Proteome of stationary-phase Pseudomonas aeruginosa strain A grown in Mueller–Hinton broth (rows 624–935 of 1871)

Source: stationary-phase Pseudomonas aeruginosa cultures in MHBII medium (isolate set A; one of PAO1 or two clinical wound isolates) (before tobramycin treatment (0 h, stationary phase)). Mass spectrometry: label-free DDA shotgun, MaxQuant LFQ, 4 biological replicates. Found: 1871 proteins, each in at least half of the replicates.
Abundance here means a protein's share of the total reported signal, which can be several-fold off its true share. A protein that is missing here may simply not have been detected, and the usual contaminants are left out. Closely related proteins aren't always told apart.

624. Alcohol dehydrogenase (Zn-dependent) (PA2119) [Q9I1Z6] | 0.02%
625. Transcription-repair-coupling factor (mfd) [Q9HZK3] | 0.02%
626. Probable binding protein component of ABC transporter (PA5076) [Q9HUA7] | 0.02%
627. CstA N-terminal domain-containing protein (PA4606) [Q9HVI3] | 0.02%
628. Probable ATP-binding component of ABC transporter (PA4461) [Q9HVV6] | 0.02%
629. Probable protease (PA1832) [Q9I2R3] | 0.019%
630. Peptidase M48 domain-containing protein (PA4632) [Q9HVF9] | 0.019%
631. Bifunctional purine biosynthesis protein PurH (purH) [Q9HUV9] | 0.019%
632. Histidine utilization repressor (hutC) [Q9HU78] | 0.019%
633. 2-dehydro-3-deoxyphosphooctonate aldolase (kdsA) [Q9ZFK4] | 0.019%
634. Chemotaxis protein methyltransferase 1 (cheR1) [O87131] | 0.019%
635. Probable transporter (PA4218) [Q9HWG8] | 0.019%
636. O-acetylserine synthase (cysE) [Q9HXI6] | 0.019%
637. Uncharacterized protein (PA5220) [Q9HTX0] | 0.019%
638. Probable acetolactate synthase large subunit (PA4180) [Q9HWK1] | 0.019%
639. Uracil phosphoribosyltransferase (upp) [Q9HVE6] | 0.019%
640. Translocation and assembly module TamB C-terminal domain-containing protein (PA2542) [Q9I0U2] | 0.019%
641. Uridylate kinase (pyrH) [O82852] | 0.019%
642. DJ-1/PfpI domain-containing protein (PA4336) [Q9HW65] | 0.019%
643. Phenylalanine-4-hydroxylase (phhA) [P43334] | 0.019%
644. Probable transcriptional regulator (PA2588) [Q9I0P9] | 0.018%
645. Aminomethyltransferase (gcvT) [Q9HTX5] | 0.018%
646. Folate-binding protein (PA0759) [Q9I5H0] | 0.018%
647. Probable chemotaxis transducer (PA2920) [Q9HZS7] | 0.018%
648. non-specific serine/threonine protein kinase (PA4673.16) [C6JW54] | 0.018%
649. DNA polymerase I (polA) [Q9HT80] | 0.018%
650. HIT domain-containing protein (PA0959) [Q9I500] | 0.018%
651. AAA+ ATPase domain-containing protein (PA2707) [Q9I0D5] | 0.018%
652. Probable glyceraldehyde-3-phosphate dehydrogenase (PA2323) [Q9I1F5] | 0.018%
653. Agmatine deiminase (aguA) [Q9I6J9] | 0.018%
654. Saccharopine dehydrogenase NADP binding domain-containing protein (PA4362) [Q9HW39] | 0.018%
655. Phosphate acetyltransferase (pta) [Q9I5A5] | 0.018%
656. Methyl-accepting chemotaxis protein TlpQ (tlpQ) [Q9I0I4] | 0.018%
657. Exodeoxyribonuclease III (xthA) [Q9I0T9] | 0.018%
658. 3-isopropylmalate dehydrogenase (leuB) [Q51375] | 0.018%
659. 2,3-bisphosphoglycerate-independent phosphoglycerate mutase (gpmI) [Q9HU53] | 0.018%
660. Phosphoheptose isomerase (gmhA) [Q9HVZ0] | 0.017%
661. Gamma-glutamyl phosphate reductase (proA) [Q9HX20] | 0.017%
662. Chorismate synthase (aroC) [Q9I344] | 0.017%
663. Dihydroxy-acid dehydratase (ilvD) [Q9I6E0] | 0.017%
664. UspA domain-containing protein (PA5027) [Q9HUE2] | 0.017%
665. DUF1993 domain-containing protein (PA0055) [Q9I777] | 0.017%
666. AMB antimetabolite synthetase AmbB (ambB) [Q9I1H0] | 0.017%
667. Proline iminopeptidase (PA5080) [Q9HUA3] | 0.017%
668. Bifunctional chorismate mutase/prephenate dehydratase (pheA) [Q9HZ67] | 0.017%
669. Histidinol dehydrogenase (hisD) [Q9HVW9] | 0.017%
670. Methyltransferase type 11 domain-containing protein (PA0558) [Q9I5X8] | 0.016%
671. Probable M18 family aminopeptidase 2 (apeB) [Q9HYZ3] | 0.016%
672. UDP-N-acetylglucosamine--N-acetylmuramyl-(pentapeptide) pyrophosphoryl-undecaprenol N-acetylglucosamine transferase (murG) [Q9HW01] | 0.016%
673. Type IV pilus inner membrane component PilO (pilO) [G3XD51] | 0.016%
674. Sec-independent protein translocase protein TatA (tatA) [Q9HUB5] | 0.016%
675. Protein PilH (pilH) [P43501] | 0.016%
676. Probable short-chain dehydrogenase (PA4907) [Q9HUQ6] | 0.016%
677. Histidine ammonia-lyase (hutH) [Q9HU85] | 0.016%
678. Elongation factor 4 (lepA) [Q9I5G8] | 0.016%
679. AMP nucleosidase (amn) [Q9HX46] | 0.016%
680. Tryptophan synthase beta chain (trpB) [P07345] | 0.016%
681. Lysine decarboxylase LdcA (ldcA) [Q9I2S7] | 0.016%
682. HotDog ACOT-type domain-containing protein (PA0449) [Q9I669] | 0.016%
683. Uncharacterized protein (PA0660) [Q9I5R1] | 0.016%
684. DNA-directed RNA polymerase subunit omega (rpoZ) [Q9HTM1] | 0.016%
685. Cytochrome c oxidase, cbb3-type, CcoO subunit (ccoO1) [Q9I3G4] | 0.016%
686. Peptide chain release factor 3 (prfC) [Q9HXB0] | 0.016%
687. 2-heptyl-3-hydroxy-4(1H)-quinolone synthase (pqsH) [Q9I0Q0] | 0.016%
688. Uncharacterized protein (PA2823) [Q9I020] | 0.016%
689. HTH cro/C1-type domain-containing protein (PA3804) [Q9HXJ3] | 0.016%
690. Methyltransferase domain-containing protein (PA2034) [Q9I281] | 0.016%
691. Carbonic anhydrase (PA4676) [Q9HVB9] | 0.016%
692. Ribosome hibernation promoting factor (PA4463) [Q9HVV5] | 0.016%
693. Imidazoleglycerol-phosphate dehydratase (hisB) [Q9HU41] | 0.015%
694. Probable transcriptional regulator (PA3965) [Q9HX51] | 0.015%
695. Putative 3-methylglutaconyl-CoA hydratase (liuC) [Q9I298] | 0.015%
696. Aspartate carbamoyltransferase catalytic subunit (pyrB) [Q59653] | 0.015%
697. Isochorismatase-like domain-containing protein (PA1677) [Q9I348] | 0.015%
698. Cytochrome c5 (cycB) [Q9HTQ4] | 0.015%
699. Enoyl reductase (ER) domain-containing protein (PA2197) [Q9I1S0] | 0.015%
700. Nonspecific ribonucleoside hydrolase (nuh) [Q9I6Y9] | 0.015%
701. Beta-hexosaminidase (nagZ) [Q9HZK0] | 0.015%
702. Probable zinc protease (PA0372) [Q9I6C2] | 0.015%
703. Carboxypeptidase regulatory-like domain-containing protein (PA1324) [Q9I420] | 0.015%
704. Probable acyl-CoA thiolase (PA4785) [Q9HV23] | 0.015%
705. Protein kinase domain-containing protein (PA4673.15) [C6JW53] | 0.015%
706. Probable two-component response regulator (PA2572) [Q9I0R4] | 0.015%
707. Conserved cytoplasmic membrane protein, CmpX protein (cmpX) [G3XCV6] | 0.015%
708. Biosynthetic arginine decarboxylase (speA) [Q9HUX1] | 0.015%
709. DUF2066 domain-containing protein (PA0946) [Q9I512] | 0.015%
710. Probable oxidoreductase (PA2491) [Q9I0Z1] | 0.015%
711. N-succinylarginine dihydrolase (astB) [O50175] | 0.015%
712. Anthranilate synthase component 1 (trpE) [P20580] | 0.014%
713. Probable pyruvate dehydrogenase E1 component, beta chain (PA3416) [Q9HYI9] | 0.014%
714. Chain-length determining protein (PA0938) [Q9I520] | 0.014%
715. FixH family protein (PA1550) [Q9I3G7] | 0.014%
716. Probable malate:quinone oxidoreductase 1 (mqo1) [Q9HYF4] | 0.014%
717. Probable short-chain dehydrogenase (PA1828) [Q9I2R7] | 0.014%
718. Osmoprotectant NAGGN system M42 family peptidase (PA3461) [Q9HYE5] | 0.014%
719. N5-carboxyaminoimidazole ribonucleotide mutase (purE) [P72157] | 0.014%
720. RidA family protein (PA3123) [Q9HZA1] | 0.014%
721. Pyridoxine 5'-phosphate synthase (pdxJ) [Q9I5G5] | 0.014%
722. Membrane protein insertase YidC (yidC) [Q9HT06] | 0.014%
723. Ubiquinone biosynthesis accessory factor UbiJ (PA5064) [Q9HUB9] | 0.014%
724. Probable short-chain dehydrogenase (PA3173) [Q9HZ61] | 0.014%
725. PPM-type phosphatase domain-containing protein (PA0469) [Q9I649] | 0.014%
726. Nucleotide-binding protein PA4465 (PA4465) [Q9HVV3] | 0.014%
727. Cell division ATP-binding protein FtsE (ftsE) [Q9I6C0] | 0.014%
728. Dihydroorotase-like protein (pyrC') [Q51551] | 0.014%
729. dTDP-4-dehydrorhamnose 3,5-epimerase (rmlC) [Q9HU21] | 0.014%
730. Macro domain-containing protein (PA1746) [Q9I2Z1] | 0.014%
731. Mce/MlaD domain-containing protein (PA4454) [Q9HVW3] | 0.014%
732. Probable cold-shock protein (PA0961) [Q9I4Z8] | 0.013%
733. Tetratricopeptide repeat protein (PA4469) [Q9HVV0] | 0.013%
734. Fe(III) dicitrate transport protein FecA (fecA) [Q9HXB2] | 0.013%
735. Probable porin (PA3038) [Q9HZH0] | 0.013%
736. HTH-type quorum-sensing regulator RhlR (rhlR) [P54292] | 0.013%
737. NADH-quinone oxidoreductase subunit B (nuoB) [Q9I0K0] | 0.013%
738. GTPase Der (der) [Q9HXJ8] | 0.013%
739. Regulatory protein TypA (typA) [Q9HU67] | 0.013%
740. Glycerol-3-phosphate dehydrogenase [NAD(P)+] (gpsA) [Q9I3A8] | 0.013%
741. Tol-Pal system protein TolR (tolR) [P50599] | 0.013%
742. UspA domain-containing protein (PA4328) [Q9HW73] | 0.013%
743. Glutamyl-tRNA(Gln) amidotransferase subunit C (gatC) [Q9HVT9] | 0.013%
744. N-acetylmuramic acid 6-phosphate phosphatase (mupP) [Q9HZ62] | 0.013%
745. Probable amidotransferase (PA1742) [Q9I2Z5] | 0.013%
746. UDP-N-acetylmuramate--L-alanine ligase (murC) [Q9HW02] | 0.013%
747. Putative glucose-6-phosphate 1-epimerase (PA5422) [Q9HTE2] | 0.013%
748. L-cysteine desulfhydrase Cds1 (PA1061) [Q9I4R3] | 0.013%
749. Probable enoyl-CoA hydratase/isomerase (PA1821) [Q9I2S4] | 0.013%
750. Bifunctional protein GlmU (glmU) [Q9HT22] | 0.013%
751. Glucose dehydrogenase (gcd) [Q9I1I5] | 0.013%
752. Acireductone dioxygenase (mtnD) [Q9I341] | 0.013%
753. Chaperone SurA (surA) [Q9I5U3] | 0.013%
754. Probable thioredoxin (PA0953) [Q9I505] | 0.012%
755. Protein translocase subunit SecY (secY) [Q9HWF5] | 0.012%
756. AMP nucleosidase (PA3615) [Q9HY11] | 0.012%
757. Lipoprotein-releasing system ATP-binding protein LolD (lolD) [Q9HZL7] | 0.012%
758. Succinate dehydrogenase hydrophobic membrane anchor subunit (sdhD) [Q9I3D6] | 0.012%
759. DUF2138 domain-containing protein (PA4491) [Q9HVT0] | 0.012%
760. Cold-shock protein CspD (cspD) [Q9I0L6] | 0.012%
761. Protein phosphatase CheZ (cheZ) [Q51434] | 0.012%
762. Uracil-DNA glycosylase (ung) [Q9I5H9] | 0.012%
763. YicC family protein (PA5335) [Q9HTM3] | 0.012%
764. Endopeptidase La (PA4576) [Q9HVK8] | 0.012%
765. Putative phosphoenolpyruvate synthase regulatory protein (PA1769) [Q9I2X0] | 0.012%
766. Glycine cleavage system H protein 1 (gcvH1) [Q9I136] | 0.012%
767. Poly(A) polymerase I (pcnB) [Q9HV72] | 0.012%
768. FimX (fimX) [Q9HUK6] | 0.012%
769. CobW C-terminal domain-containing protein (PA4604) [Q9HVI5] | 0.012%
770. Probable transcriptional regulator (PA2551) [Q9I0T3] | 0.012%
771. Strictosidine synthase conserved region domain-containing protein (PA1293) [Q9I451] | 0.012%
772. Acetolactate synthase isozyme III small subunit (ilvH) [Q9HVA1] | 0.012%
773. Zinc chaperone CobW (cobW) [Q9HZQ2] | 0.012%
774. Cytoplasmic axial filament protein (cafA) [Q9HVU4] | 0.012%
775. GP-PDE domain-containing protein (PA4792) [Q9HV16] | 0.012%
776. Histidinol-phosphatase (PA0335) [Q9I6F6] | 0.012%
777. Trans-2,3-dihydro-3-hydroxyanthranilate isomerase (phzF1) [O69754] | 0.012%
778. Nicotinate-nucleotide pyrophosphorylase [carboxylating] (nadC) [P30819] | 0.012%
779. NADH-quinone oxidoreductase subunit I (nuoI) [Q9I0J4] | 0.012%
780. Glutathione S-transferase (PA1623) [Q9I399] | 0.012%
781. Phenazine biosynthesis protein PhzB1 (phzB1) [O69753] | 0.012%
782. Uncharacterized PhzA/B-like protein PA3332 (PA3332) [Q9HYR3] | 0.011%
783. Type IV pilus inner membrane component PilP (pilP) [G3XCX7] | 0.011%
784. DUF883 domain-containing protein (PA2754) [Q9I089] | 0.011%
785. ATP-dependent protease ATP-binding subunit-like protein AmiB (amiB) [Q51416] | 0.011%
786. Probable aminotransferase (PA4715) [Q9HV83] | 0.011%
787. Thiazole synthase (thiG) [Q9I6B4] | 0.011%
788. Heme oxygenase PigA (pigA) [G3XCZ8] | 0.011%
789. MaoC-like domain-containing protein (PA4015) [Q9HX12] | 0.011%
790. Protein PilG (pilG) [P46384] | 0.011%
791. Potassium-transporting ATPase ATP-binding subunit (kdpB) [P57698] | 0.011%
792. Type IV pilus inner membrane component PilN (pilN) [G3XD30] | 0.011%
793. Glutamate 5-kinase (proB) [Q9HVL9] | 0.011%
794. Guanosine-3,5-bis(Diphosphate) 3-pyrophosphohydrolase (spoT) [Q9HTM0] | 0.011%
795. Probable septum site-determining protein MinC (minC) [Q9HYZ7] | 0.011%
796. Probable peptidase (PA2973) [Q9HZN1] | 0.011%
797. DUF1161 domain-containing protein (PA0039) [Q9I793] | 0.011%
798. Acetate kinase (ackA) [Q9I5A4] | 0.011%
799. Diaminopimelate epimerase (dapF) [Q51564] | 0.011%
800. Riboflavin synthase alpha chain (ribC) [Q9HWX3] | 0.011%
801. Na(+)-translocating NADH-quinone reductase subunit C (nqrC) [Q9HZK8] | 0.011%
802. Acetyl-CoA carboxylase alpha subunit (PA1076) [Q9I4Q3] | 0.011%
803. Arabinose 5-phosphate isomerase KdsD (kdsD) [Q9HVW0] | 0.011%
804. Translation initiation factor IF-1 (infA) [P65116] | 0.011%
805. SenC (senC) [Q9I718] | 0.011%
806. ATP phosphoribosyltransferase regulatory subunit (hisZ) [Q9HUM5] | 0.011%
807. Oxidoreductase (PA4017) [Q9HX10] | 0.011%
808. GTPase Obg (obg) [Q9HVL8] | 0.011%
809. Formimidoylglutamate deiminase (hutF) [Q9HU77] | 0.01%
810. Probable outer membrane protein (PA2900) [Q9HZU7] | 0.01%
811. DUF2897 family protein (PA2883) [Q9HZW4] | 0.01%
812. UPF0434 protein PA2980 (PA2980) [Q9HZM4] | 0.01%
813. Tim44-like domain-containing protein (PA5528) [Q9HT45] | 0.01%
814. S-methyl-5'-thioinosine phosphorylase (PA3004) [Q9HZK1] | 0.01%
815. Bifunctional protein PyrR (pyrR) [Q9X6W6] | 0.01%
816. Probable aminotransferase (PA5523) [Q9HT50] | 0.01%
817. Rhodanese domain-containing protein (PA5130) [Q9HU54] | 0.01%
818. Nucleoid-associated protein PA3849 (PA3849) [Q9HXF7] | 0.01%
819. Leucine dehydrogenase (ldh) [Q9HYI7] | 0.01%
820. Arginine N-succinyltransferase subunit beta (aruG) [P80358] | 0.01%
821. RidA family protein (PA5303) [Q9HTQ1] | 0.01%
822. 4-hydroxy-3-methylbut-2-en-1-yl diphosphate synthase (flavodoxin) (ispG) [Q9HXJ4] | 0.01%
823. Long-chain-fatty-acid--CoA ligase (fadD2) [Q9HYU3] | 0.01%
824. YebG family protein (PA3413) [Q9HYJ2] | 0.01%
825. Probable glutamine synthetase (PA2040) [Q9I275] | 0.01%
826. Uncharacterized protein (PA1913) [Q9I2J1] | 0.01%
827. ABC-type transport auxiliary lipoprotein component domain-containing protein (PA3214) [Q9HZ26] | 0.0099%
828. AAA+ ATPase ClpV1 (clpV1) [Q9I742] | 0.0099%
829. Cytochrome b (PA4430) [Q9HVY5] | 0.0099%
830. Pentapeptide repeat-containing protein (PA4702) [Q9HV95] | 0.0099%
831. Lipoprotein (PA1064) [Q9I4R0] | 0.0099%
832. Mce/MlaD domain-containing protein (PA3213) [Q9HZ27] | 0.0097%
833. Transcriptional repressor NrdR (nrdR) [Q9HWX1] | 0.0097%
834. TIGR00266 family protein (PA3696) [Q9HXU4] | 0.0097%
835. Peptide chain release factor 2 (prfB) [E1JGJ8] | 0.0096%
836. Probable chemotaxis transducer (PA4520) [Q9HVQ2] | 0.0096%
837. Nucleoside diphosphate kinase regulator (rnk) [Q9HTS6] | 0.0095%
838. Ribosomal RNA large subunit methyltransferase M (rlmM) [Q9I3F4] | 0.0095%
839. Probable enoyl-CoA hydratase/isomerase (PA1748) [Q9I2Y9] | 0.0095%
840. Type II secretion system protein F (xcpS) [Q00513] | 0.0095%
841. Histidinol-phosphate aminotransferase 1 (hisC1) [Q9HVX0] | 0.0095%
842. Putative NAD(P)H nitroreductase (PA3208) [Q9HZ32] | 0.0094%
843. Dihydroorotase (pyrC) [P72170] | 0.0094%
844. RNA polymerase sigma factor RpoS (rpoS) [P45684] | 0.0093%
845. Glycine cleavage system transcriptional repressor (PA0484) [Q9I634] | 0.0093%
846. Alginate biosynthesis transcriptional regulatory protein AlgB (algB) [P23747] | 0.0093%
847. Ribosomal RNA small subunit methyltransferase H (rsmH) [Q9HVZ5] | 0.0093%
848. Lipopolysaccharide export system protein LptH (lptH) [Q9HVV7] | 0.0093%
849. Signal recognition particle protein (ffh) [Q9HXP8] | 0.0093%
850. DUF469 domain-containing protein (PA3046) [Q9HZG2] | 0.0093%
851. Probable FAD-dependent monooxygenase (PA5221) [Q9HTW9] | 0.0092%
852. DUF465 domain-containing protein (PA4611) [Q9HVH9] | 0.0092%
853. Arginine N-succinyltransferase subunit alpha (astA) [P80357] | 0.0092%
854. Probable secretion pathway ATPase (PA5210) [Q9HTY0] | 0.0092%
855. Protease PfpI (pfpI) [Q9I6D8] | 0.0092%
856. RNA polymerase sigma-54 factor (rpoN) [P49988] | 0.0091%
857. Pyroglutatmate porin OpdO (opdO) [Q9I202] | 0.0091%
858. Cyanate hydratase (cynS) [Q9I263] | 0.0091%
859. Probable lipid kinase YegS-like (PA3023) [Q9HZI3] | 0.009%
860. Imidazole glycerol phosphate synthase subunit HisH 2 (hisH2) [P72138] | 0.009%
861. Formyltetrahydrofolate deformylase (purU1) [Q9HW87] | 0.009%
862. Mce/MlaD domain-containing protein (PA4689) [Q9HVA6] | 0.009%
863. Outer membrane protein assembly factor BamE (bamE) [O68562] | 0.0089%
864. HTH gntR-type domain-containing protein (PA4132) [Q9HWP9] | 0.0089%
865. ATP phosphoribosyltransferase (hisG) [Q9HVW8] | 0.0089%
866. RNA polymerase-associated protein RapA (rapA) [Q9HYT6] | 0.0088%
867. Probable glycosyl transferase (PA5004) [Q9HUG1] | 0.0088%
868. Ubiquinone biosynthesis accessory factor UbiK (PA5289) [Q9HTR5] | 0.0088%
869. C4-dicarboxylate transport transcriptional regulatory protein DctD (dctD) [Q9HU19] | 0.0087%
870. Transcriptional activator protein LasR (lasR) [P25084] | 0.0087%
871. AAA+ ATPase domain-containing protein (PA4308) [Q9HW92] | 0.0087%
872. Uncharacterized protein (PA4699) [Q9HV97] | 0.0086%
873. Small ribosomal subunit protein bS20 (rpsT) [Q9HVM1] | 0.0086%
874. Pantothenate synthetase (panC) [Q9HV69] | 0.0086%
875. Protein translocase subunit SecF (secF) [Q9HXI2] | 0.0086%
876. Exodeoxyribonuclease 7 small subunit (xseB) [Q9HWY5] | 0.0086%
877. Protein-export membrane protein SecG (secG) [Q9HV52] | 0.0085%
878. Dihydroneopterin triphosphate 2'-epimerase (folX) [Q9HYG7] | 0.0085%
879. Signal recognition particle receptor FtsY (ftsY) [Q9I6C1] | 0.0085%
880. SsrA-binding protein (smpB) [Q9HV40] | 0.0085%
881. Phosphatidylserine decarboxylase proenzyme (psd) [Q9HUK8] | 0.0085%
882. Probable oxidoreductase (PA3795) [Q9HXK2] | 0.0085%
883. (S)-ureidoglycine aminohydrolase cupin domain-containing protein (PA5314) [Q9HTP0] | 0.0085%
884. Probable phosphodiesterase (PA2990) [Q9HZL4] | 0.0085%
885. Probable transcriptional regulator (PA1520) [Q9I3J3] | 0.0083%
886. Chemotaxis protein CheY (cheY) [Q51455] | 0.0083%
887. Probable oxidoreductase (PA4434) [Q9HVY1] | 0.0083%
888. 3-dehydroquinate synthase (aroB) [P34002] | 0.0083%
889. Flagellar motor switch protein FliM (fliM) [Q51465] | 0.0083%
890. UDP-N-acetylmuramoyl-tripeptide--D-alanyl-D-alanine ligase (murF) [Q9HVZ7] | 0.0083%
891. AAA+ ATPase domain-containing protein (PA4322) [Q9HW79] | 0.0083%
892. Amino acid ABC transporter membrane protein (PA1341) [Q9I403] | 0.0083%
893. Nudix hydrolase domain-containing protein (PA4916) [Q9HUP7] | 0.0083%
894. Probable coniferyl aldehyde dehydrogenase (calB) [Q9I6C8] | 0.0082%
895. Probable transcriptional regulator (PA5438) [Q9HTC8] | 0.0082%
896. DNA topoisomerase 4 subunit A (parC) [Q9HUK1] | 0.0081%
897. HTH-type transcriptional regulator PtxS (ptxS) [G3XD97] | 0.0081%
898. ATP-dependent protease subunit HslV (hslV) [Q9HUC6] | 0.0081%
899. FAD/NAD(P)-binding domain-containing protein (PA2345) [Q9I1D3] | 0.0081%
900. Arsenate reductase (PA0950) [Q9I508] | 0.0081%
901. ATP-grasp domain-containing protein (PA1944) [Q9I2G0] | 0.008%
902. HTH merR-type domain-containing protein (PA2737) [Q9I0A5] | 0.008%
903. Exopolyphosphatase (ppx) [Q9ZN70] | 0.008%
904. Pyrroline-5-carboxylate reductase (proC) [P22008] | 0.008%
905. Triosephosphate isomerase (tpiA) [Q9HV51] | 0.008%
906. Translational regulator CsrA (csrA) [O69078] | 0.0079%
907. dCTP deaminase (dcd) [Q9HYC9] | 0.0079%
908. RNA polymerase sigma-H factor (algU) [Q06198] | 0.0079%
909. MaoC-like domain-containing protein (PA3302) [G3XD52] | 0.0079%
910. Orotate phosphoribosyltransferase (pyrE) [P50587] | 0.0079%
911. Probable transcriptional regulator (PA3341) [Q9HYQ4] | 0.0079%
912. Porin B (oprB) [Q51485] | 0.0078%
913. Coenzyme A biosynthesis bifunctional protein CoaBC (coaC) [Q9HTN4] | 0.0078%
914. L-aspartate oxidase (nadB) [Q51363] | 0.0078%
915. Probable two-component response regulator (PA4381) [Q9HW21] | 0.0077%
916. Lipoprotein (PA1745) [Q9I2Z2] | 0.0077%
917. Chromosome partitioning protein ParA (PA4686) [Q9HVA9] | 0.0077%
918. Phosphogluconate dehydratase (edd) [P31961] | 0.0077%
919. Cytochrome c oxidase subunit (Cbb3-type) (PA4133) [Q9HWP8] | 0.0077%
920. Ribosome-binding ATPase YchF (ychF) [Q9HVC2] | 0.0076%
921. Outer membrane protein assembly factor BamE domain-containing protein (PA5108) [Q9HU75] | 0.0076%
922. GDP-mannose 4,6-dehydratase (gmd) [Q51366] | 0.0076%
923. Methyl-accepting chemotaxis protein McpA (mcpA) [Q9I6V2] | 0.0076%
924. TIGR01777 family protein (PA4656) [Q9HVD6] | 0.0076%
925. Metalloprotease TldD (PA4474) [Q9HVU7] | 0.0076%
926. Probable short chain dehydrogenase (PA3330) [Q9HYR5] | 0.0076%
927. Large ribosomal subunit protein bL32 (rpmF) [Q9HZN4] | 0.0076%
928. Cbb3-type cytochrome c oxidase subunit (ccoP2) [Q9I3G2] | 0.0075%
929. L-threonine dehydratase (ilvA1) [Q9I6G0] | 0.0075%
930. Cyclohexadienyl dehydratase (pheC) [Q01269] | 0.0075%
931. Phospho-2-dehydro-3-deoxyheptonate aldolase (PA1750) [Q9I2Y7] | 0.0075%
932. Probable deoxyguanosinetriphosphate triphosphohydrolase (dgt) [Q9I4L1] | 0.0075%
933. Putative 2C-like protein phosphatase (PA4673.14) [C6JW52] | 0.0074%
934. DUF4398 domain-containing protein (PA2901) [Q9HZU6] | 0.0073%
935. Lactoylglutathione lyase (gloA1) [Q9HY85] | 0.0073%